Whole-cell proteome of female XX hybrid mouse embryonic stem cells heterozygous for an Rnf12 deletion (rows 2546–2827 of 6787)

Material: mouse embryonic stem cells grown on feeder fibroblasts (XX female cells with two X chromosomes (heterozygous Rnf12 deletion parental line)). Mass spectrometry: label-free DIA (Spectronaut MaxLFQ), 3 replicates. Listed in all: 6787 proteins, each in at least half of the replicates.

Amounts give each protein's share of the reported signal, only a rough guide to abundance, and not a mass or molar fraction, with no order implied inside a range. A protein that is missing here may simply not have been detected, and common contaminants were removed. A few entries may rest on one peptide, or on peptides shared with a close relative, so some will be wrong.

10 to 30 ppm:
Aamp; Abcb10; Abhd12; Acadsb; Actr1a; Aldh16a1; Alg13; Ankrd17; Arf5; Arid2; Arid4a; Armc1; Arpc1a; Arpc5l; Asf1a; Atp5o; Baiap2.
Bak1; Bckdk; Bcor; Bola2; Brd1; Brd9; Bub1b; Bud23; C1d; Cab39; Ccdc12; Cct6b; Cd63; Cdc20; Cdh3; Cdipt; Cdk13.
Cdk2ap1; Cdk7; Cdkal1; Cemip2; Cgn; Chchd1; Chchd4; Ckap2; Cks2; Clk1; Cltb; Col12a1; Coro1b; Cotl1; Cstf2t; Cth; Cwc25.
Dab2ip; Dag1; Daxx; Dbi; Dcaf1; Dcp1a; Decr1; Decr2; Dhtkd1; Dipk1b; Dmd; Dnajb12; Dnajc19; Dnajc9; Dock7; Dpysl2; Drosha.
Ears2; Ech1; Edem3; Ehd4; Eif2b4; Emc4; Eml4; Epb41; Exoc4; Fabp5; Fam162a; Fancd2; Fdx1; Fhl1; Fignl1; Foxred1; FRRS1.
Fyttd1; Gabarapl2; Gapvd1; Gbf1; Gcsh; Gdi1; Gfer; Gid8; Gk; Gla; Glul; Gosr2; Gpkow; Grb2; Grhpr; Gtf2e2; Gtf2h1.
Gtf3c2; Gtpbp1; H1f10; Haus6; Hdac6; Hdhd5; Herc2; Hgs; Hibch; Hirip3; Hmg20a; Hmgb3; Hmmr; Hp1bp3; Hpf1; Hs1bp3; Hypk.
Ier3ip1; Ilk; Ints14; Iqgap3; Itsn2; Kank2; Kdm2a; Kgd4; Khdc3; Kif13b; Lemd3; Lias; Lire1; Llgl2; Lsm14b; Ltn1; Ltv1.
Man2a1; Mars2; Mcts1; Med1; Men1; Mepce; Micos13; Mrgbp; Mrpl27; Mrps14; Mrps17; Mrps21; Mtor; Mtpap; Mtpn; Myo18a; Nae1.
Nans; Ndufaf3; Ndufaf4; Ndufb1; Ndufb8; Ndufs7; Nelfe; Nol12; Nrde2; Nudcd1; Nudcd2; Nudt5; Nufip1; Oas1a; Oga; Ormdl2; Oxnad1.
Paxip1; Pcgf6; Pcnp; Pex5; Pgm2; Pgm3; Pgp; Phax; Phf6; Phip; Pik3c3; Pkn2; Pld3; Pofut2; Pola2; Polr2i; Polr2j.
Polrmt; Ppp2r5c; Ppp2r5d; Ppp5c; Prkar2a; Prkdc; Prps2; Prpsap2; Prune1; Psme2; Psme4; Psrc1; Ptgis; Ptpn2; Ptpn23; Qrich1; Rab11fip5.
Ramac; Rdh13; Rpusd4; Rtn3; Sall3; Samhd1; Sap18b; Sbno1; Scaf1; Sde2; Sdf2l1; Sdf4; Sec23a; Sephs1; Serpine1; Setdb1; Sfn.
Sgo2a; Sinhcaf; Slc25a20; Slc25a24; Slc6a6; Smarcd2; Smn1; Smpdl3b; Spin1; Sqstm1; Srp9; Stat3; Stau1; Swap70; Taco1; Taf5; Tarbp2.
Tbc1d15; Tfb1m; Tfcp2l1; Tm9sf4; Tma16; Tmem11; Tmem131; Tnpo2; Toe1; Tom1; Tomm6; Tomm7; Tpd52; Trap1a; Trmt5; Ttc13; Ttf2.
Ttk; Twnk; Txlng; Txndc9; Tyw1; Ube2o; Ube3a; Ubxn4; Uck2; Uqcc2; Usp47; Utrn; Vamp2; Vamp3; Vps25; Vps4b; Washc2.
Wdr55; Wdr76; Xpnpep3; Ythdf1; Zc3h4; Zc3hc1; Zmym2; Zmym3; Znf280d; Znf296.